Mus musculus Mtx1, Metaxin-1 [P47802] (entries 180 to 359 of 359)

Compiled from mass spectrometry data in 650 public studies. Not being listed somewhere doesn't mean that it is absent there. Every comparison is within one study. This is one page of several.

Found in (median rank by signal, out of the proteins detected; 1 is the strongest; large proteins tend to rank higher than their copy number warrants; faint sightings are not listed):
• spermatogonia  no. 2200 of 5900 (2 studies, 2000 to 2500)
• epididymal white adipose tissue  no. 2100 of 5500 (4 studies, 1300 to 2900)
• cortico-hippocampal neurons  no. 1800 of 3800 (1 study)
• muscle  no. 1700 of 3500 (2 studies, 1300 to 2200)
• cortical cultures  no. 1900 of 4200 (1 study)
• spinal cord stem cell cultures  no. 2000 of 4900 (1 study)
• cecum  no. 1900 of 4200 (1 study)
• glomerular endothelial cells  no. 1900 of 4000 (1 study)
• nucleus accumbens  no. 1800 of 3600 (2 studies, 890 to 2600)
• bone marrow inflammatory monocytes  no. 2400 of 6700 (1 study)
• immortalized macrophages  no. 2100 of 4900 (1 study)
• blood progenitor cells  no. 2700 of 8300 (1 study)
• bone marrow  no. 2600 of 7600 (2 studies, 2100 to 3100)
• tibialis anterior muscle  no. 1600 of 3000 (1 study)
• 1-cell embryo  no. 1300 of 2000 (2 studies, 1000 to 1700)
• 3T3-L1 adipocytes  no. 1600 of 3000 (1 study)
• microglia  no. 2400 of 6100 (8 studies, middle half 1700 to 3200)
• Pfa1 embryonic fibroblasts  no. 1300 of 1900 (1 study)
• triceps brachii muscle  no. 1400 of 2000 (1 study)
• olfactory bulb  no. 2100 of 4800 (2 studies, 1200 to 3000)
• Th17 cells  no. 2100 of 4600 (2 studies, 2000 to 2200)
• blood basophils  no. 1900 of 3700 (1 study)
• neural stem cells  no. 2000 of 4000 (3 studies, 1700 to 2900)
• full-grown oocytes  no. 1900 of 3800 (2 studies, 1400 to 2400)
• hippocampal graft (Homo sapiens with Mus musculus)  no. 2700 of 7600 (1 study)
• embryo head  no. 2700 of 7400 (1 study)
• muscle satellite cells  no. 1600 of 2700 (1 study)
• lung tumor  no. 2300 of 5500 (1 study)
• peritoneal macrophages  no. 2600 of 6800 (1 study)
• pre-B cells  no. 1700 of 3100 (1 study)
• retinal progenitor cells  no. 2200 of 4700 (1 study)
• pluripotent stem cells  no. 2600 of 7000 (1 study)
• superior mesenteric artery  no. 1600 of 2400 (1 study)
• anterior presomitic mesoderm  no. 2800 of 7500 (1 study)
• tenocytes  no. 2500 of 6200 (1 study)
• cortical thymic epithelial cells  no. 1700 of 2900 (1 study)
• cortical astrocytes  no. 2600 of 6500 (1 study)
• Paneth cells  no. 2200 of 4600 (1 study)
• cerebral microvessels  no. 1600 of 2300 (1 study)
• frontal cortex  no. 2400 of 5400 (2 studies, 1800 to 3000)
• Paneth cells (Mus musculus with Salmonella enterica)  no. 2200 of 4600 (1 study)
• head  no. 2500 of 5800 (1 study)
• muscle-tendon junction  no. 1900 of 3400 (1 study)
• preosteoclasts  no. 2400 of 5600 (1 study)
• cortical GFP-negative cells  no. 2200 of 4700 (1 study)
• preCFU-E bone marrow progenitors  no. 2200 of 4400 (1 study)
• somites  no. 2800 of 7500 (1 study)
• B cells  no. 2600 of 6000 (3 studies, 620 to 3200)
• hippocampal CA pyramidal cell layer  no. 2000 of 3800 (1 study)
• bone marrow pro/pre-B cells  no. 2200 of 4200 (1 study)
• lymph node fibroblastic reticular cells  no. 1800 of 2800 (1 study)
• fetal liver HSPCs  no. 2100 of 3800 (1 study)
• cytotoxic T cells  no. 2800 of 6600 (5 studies, 2300 to 2900)
• prostate  no. 1900 of 3100 (2 studies, 1600 to 2200)
• neuroblastoma tumor  no. 3100 of 8200 (2 studies, 1800 to 4400)
• Hoxb8 progenitor cells  no. 2400 of 4800 (1 study)
• bone marrow-derived dendritic cells (Mus musculus with Murine coronavirus)  no. 1800 of 2600 (1 study)
• back skin  no. 2100 of 3600 (1 study)
• AML cells  no. 2600 of 5600 (1 study)
• spleen T cells  no. 2000 of 3300 (1 study)
• cortical neurons (Mus musculus with West Nile virus)  no. 2500 of 4800 (1 study)
• dentate gyrus granule cell layer  no. 2200 of 3700 (1 study)
• podocytes  no. 2700 of 5500 (2 studies, 1300 to 4000)
• CLU177 cells  no. 2300 of 4100 (1 study)
• spinal cord  no. 2100 of 3300 (3 studies, 1500 to 2300)
• naive CD8+ T cells  no. 2500 of 4700 (2 studies, 2100 to 3000)
• liver sinusoidal endothelial cells  no. 3000 of 6500 (1 study)
• posterior presomitic mesoderm  no. 3200 of 7400 (1 study)
• mini-oocytes  no. 2900 of 6000 (1 study)
• blood myeloid cells  no. 2900 of 6000 (1 study)
• colon (Mus musculus with Citrobacter rodentium)  no. 2600 of 4700 (1 study)
• tendon  no. 2300 of 3600 (1 study)
• lung adenocarcinoma cells  no. 2900 of 5500 (1 study)
• Hoxb8-derived neutrophils  no. 2400 of 3900 (1 study)
• pancreatic epithelial cells  no. 2900 of 5400 (1 study)
• cultured hippocampal neurons  no. 2600 of 4400 (1 study)
• peritoneal mast cells  no. 2700 of 4700 (1 study)
• preMegE bone marrow progenitors  no. 2600 of 4200 (1 study)
• induced regulatory T cells  no. 2600 of 3800 (1 study)
• bone marrow monocytes  no. 2800 of 4200 (1 study)
• ML-1 cells  no. 3700 of 7000 (1 study)
• alveolar macrophages  no. 2800 of 4000 (1 study)
• mast cells  no. 3600 of 6600 (1 study)
• peritoneal exudate cells  no. 3100 of 4700 (1 study)
• pericytes  no. 3200 of 5000 (1 study)
• calvarial osteoblasts  no. 3200 of 4800 (1 study)
• forearm bone  no. 3700 of 6400 (1 study)
• femur  no. 3900 of 6200 (1 study)
• pelvis  no. 4000 of 6100 (1 study)

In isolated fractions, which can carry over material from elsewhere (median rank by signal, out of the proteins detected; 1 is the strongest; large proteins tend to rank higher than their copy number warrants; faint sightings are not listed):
• hippocampus, autophagic vesicles  no. 150 of 1800 (1 study)
• brown adipocytes, mitochondria  no. 240 of 3200 (1 study)
• kidney tubular epithelial cells, mitochondria  no. 240 of 1400 (1 study)
• prefrontal cortex, synaptic membranes  no. 410 of 3100 (1 study)
• kidney, mitochondria  no. 290 of 1600 (1 study)
• brown adipose tissue, mitochondria  no. 260 of 1200 (5 studies, 220 to 440)
• heart, integral membranes  no. 300 of 1100 (1 study)
• kidney, integral membranes  no. 380 of 1700 (1 study)
• spleen, integral membranes  no. 450 of 2200 (1 study)
• cerebral cortex, synaptosomes  no. 780 of 6400 (2 studies, 700 to 850)
• striatum, synaptic membranes  no. 530 of 2700 (2 studies, 440 to 630)
• mesothelial cells, membranes  no. 800 of 6000 (1 study)
• liver, mitochondria  no. 480 of 2000 (3 studies, 410 to 480)
• small intestinal epithelial cells, membranes  no. 860 of 6400 (1 study)
• brain, mitochondria  no. 540 of 2400 (3 studies, 520 to 660)
• brain microvessels, microvascular fragments  no. 1100 of 9100 (1 study)
• hippocampus, synaptosomes  no. 720 of 3900 (6 studies, 330 to 1000)
• forebrain, integral membranes  no. 510 of 1900 (1 study)
• retina, membranes  no. 750 of 4200 (1 study)
• striatum synaptosomes, synaptosomes  no. 600 of 2500 (1 study)
• intestine, integral membranes  no. 520 of 1900 (1 study)
• embryonic stem cells, nuclear extract  no. 740 of 3800 (1 study)
• lung, integral membranes  no. 600 of 2200 (1 study)
• hippocampus, P2 membrane fraction  no. 700 of 2900 (1 study)
• T-cell blasts, exosomes  no. 740 of 3100 (1 study)
• heart, membranes  no. 850 of 3800 (2 studies, 750 to 960)
• hippocampus, synaptic membranes  no. 750 of 2900 (1 study)
• liver, cytoplasm  no. 1100 of 6600 (1 study)
• striatum, synaptosomes  no. 1300 of 7800 (1 study)
• hepatic stellate cells, membranes  no. 920 of 3900 (1 study)
• kidney, nuclear extract  no. 1300 of 7200 (1 study)
• stem cells, chromatin  no. 1000 of 4300 (1 study)
• brain, membranes  no. 970 of 4000 (2 studies, 940 to 1000)
• GT1-7 cells, mitochondria  no. 970 of 3400 (1 study)
• embryonic stem cells, nucleus  no. 1400 of 6700 (1 study)
• liver, nuclear extract  no. 1400 of 6500 (1 study)
• bone marrow, membranes  no. 1700 of 8500 (1 study)
• spinal cord, insoluble fraction  no. 1100 of 3800 (1 study)
• brain, synaptoneurosomes  no. 1200 of 4300 (1 study)
• C2C12 cells, nucleus  no. 1600 of 5800 (1 study)
• C2C12 cells, cytoplasm  no. 2000 of 6900 (1 study)
• cerebral cortex, synaptoneurosomes  no. 2400 of 8600 (1 study)

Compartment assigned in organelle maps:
• mitochondrion  cortical neurons, liver, E14TG2a cells

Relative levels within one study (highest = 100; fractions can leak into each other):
• kidney 100, lung 24, thymus 11, spleen 7
• BV-2 cells 100, cultured microglia 61, microglia 38
• heart 100, kidney 98, brain 87, stomach 87, down to bone marrow 27
• fractions of 4T1 cells: 2800 g pellet 100, large extracellular vesicles 17, blebbisomes 15, small extracellular vesicles 2, down to motile vesicles 2

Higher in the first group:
• LPS + IL-4 stimulation vs naive [primary B cells from mouse lymph nodes, activated in culture]: 1.9× (n=3)
• activated vs naive [primary B cells from mouse lymph nodes]: 1.9× (n=3)
• anti-CD40 (40 h) vs naive [B cells purified from lymph nodes of adult C57BL/6 mice]: 1.6× (n=3)
• anti-CD40 + IL-4 (40 h) vs naive [B cells purified from lymph nodes of adult C57BL/6 mice]: 1.7× (n=3)
• anti-IgM (40 h) vs naive [B cells purified from lymph nodes of adult C57BL/6 mice]: 2× (n=3)
• anti-IgM + anti-CD40 (40 h) vs naive [B cells purified from lymph nodes of adult C57BL/6 mice]: 1.8× (n=3); this study has 2 more such comparisons
• 4 weeks vs 1 week of age [brain of C57BL/6J mice]: 1.7× (n=9)
• 12 weeks high-fat diet vs chow diet, in wild type [brown adipose tissue of mice]: 1.4× (n=4)
• CD3/CD28 activation for 24 h vs non-stimulated, empty vector [primary CD4+ T cells from mice transduced with an empty vector]: 1.6× (n=4)
• CD3/CD28 activation for 48 h vs non-stimulated, empty vector [primary CD4+ T cells from mice transduced with an empty vector]: 1.7× (n=4)
• CYLD-deficient vs wild-type, day 3 of reprogramming [mouse embryonic fibroblasts and early iPSC colonies during reprogramming with Yamanaka factors]: 1.6× (n=3)
• COX10 knockout vs wild type [gastrocnemius muscle of adult male mice]: 1.6× (n=3)
• 4 weeks vs 1 week of age [kidney of C57BL/6J mice]: 2.2× (n=10)
• IMT vs vehicle, both on a chow diet [ultrapure mitochondria isolated from liver of adult male C57BL/6N mice on a chow diet]: 1.5× (n=3)
• siRNA knockdown vs negative control siRNA [cultured NG2-positive pericytes from mouse skin]: 1.6× (n=3)
• 24 h 2D culture of primary hepatocytes vs whole liver [primary hepatocytes isolated from liver of adult male C57BL/6NTac mice and 2D-cultured vs liver of adult male C57BL/6NTac mice]: 4× (n=8)
• zygotene vs leptotene spermatocytes [sorted male germ cells from mouse testis]: 1.6× (n=3)
• cold (5 °C) vs thermoneutral (30 °C), 3 weeks [subcutaneous white adipose tissue of male C57BL/6J mice]: 2.3× (n=5)

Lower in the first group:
• wild-type C. rodentium-attached cells (6 dpi) vs uninfected [EpCAM+ colonic epithelial cells sorted from distal colon of C57BL/6 mice]: 1.3× (n=3)
• Usp30 knockout vs wild type, IL-2 maintained [in vitro activated cytotoxic T lymphocytes from mouse, maintained in IL-2]: 2.5× (n=4)
• Usp30 knockout vs wild type, both restimulated with anti-CD3 for 4.5 h [in vitro activated cytotoxic T lymphocytes from mouse, maintained in IL-2]: 2.3× (n=4)
• Usp30 knockout vs wild type, both restimulated with anti-CD3 for 4.5 h plus cycloheximide [in vitro activated cytotoxic T lymphocytes from mouse, maintained in IL-2]: 2.9× (n=4)
• Rbm20 R636Q knock-in vs wild type [NP-40 soluble fraction of left ventricles of 14-17 week old mice]: 1.3× (n=6)
• extracellular Kdo2-lipid A (1 ng/mL, 24 h) vs untreated [immortalized bone-marrow-derived macrophages from mice]: 2.6× (n=3)
• unilateral ureteral obstruction vs sham operation [kidney of adult mice]: 7.3× (n=5)
• postnatal day 1 vs embryonic day 15.5, wild type [whole lenses of postnatal day 1 C57BL/6J mice vs whole lenses of embryonic day 15.5 C57BL/6J mice]: 1.3× (n=3)
• SEKI melanoma xenograft cachexia vs tumour-free controls, females [liver of BALB/c nude mice]: 1.4× (n=2)
• high-fat diet with ethanol in drinking water vs untreated [peptidisc membrane protein library from liver of mice]: 2× (n=3)
• hepatocyte-specific Atg7 knockout vs control [cytoplasmic fraction of livers from 3-month-old C57BL/6 mice]: 1.7×
• IgE and IL-4 vs untreated [cultured primary mouse mast cells]: 1.9× (n=4)
• IL-4 and IL-33 vs untreated [cultured primary mouse mast cells]: 1.5× (n=4)
• Pkp2 conditional knockout vs control [right ventricle of mice]: 1.4× (n=5)
• smooth muscle-specific LRP1 knockout vs wild type [superior mesenteric artery of 14-week-old mice]: 1.5× (n=4)
• high-fat diet vs control diet [visceral white adipose tissue of adult male C57BL/6 mice]: 1.7× (n=6)
• high-fat diet in low responders vs control diet [visceral white adipose tissue of adult male C57BL/6 mice]: 1.5× (n=6)

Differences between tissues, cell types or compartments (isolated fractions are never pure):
• MoVes vs large EVs [extracellular vesicles from mouse 4T1 breast cancer cells]: 9.1× lower (n=3)
• kidney vs brain [Mus musculus]: 1.7× higher (n=2)
• kidney vs liver, ZT7 [Mus musculus nuclear extract]: 1.6× higher (n=3)
• lung vs kidney [Mus musculus]: 4.6× lower (n=3)
• lung vs liver, ZT10 [Mus musculus nuclear extract]: 4.1× lower (n=3)
• mesangial cells vs endothelial cells [Mus musculus]: 1.6× higher (n=5)
• podocytes vs endothelial cells [Mus musculus]: 1.7× higher (n=5)
• exosomes vs parental cell lysate [Mus musculus T-cell blasts]: 6.1× higher (n=3)
• TIS vs parental cell lysate [Mus musculus T-cell blasts]: 3.7× higher (n=3)